== MYO5C Myosin VC, Sus scrofa ==

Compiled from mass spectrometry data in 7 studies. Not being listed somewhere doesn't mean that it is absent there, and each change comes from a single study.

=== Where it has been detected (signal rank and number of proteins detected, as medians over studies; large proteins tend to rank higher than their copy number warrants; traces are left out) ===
pancreas  no. 1500 of 6500 (2 studies, 1400 to 1500)
proximal colon  no. 1900 of 3500 (1 study)
pituitary gland  no. 2700 of 6400 (1 study)
cecum  no. 2200 of 3500 (1 study)
duodenum  no. 2200 of 3500 (1 study)
caudate nucleus  no. 2700 of 5100 (1 study)
endometrium  no. 2700 of 5100 (1 study)
distal colon  no. 2200 of 3200 (1 study)
pancreatic ductal organoids  no. 4600 of 8300 (1 study)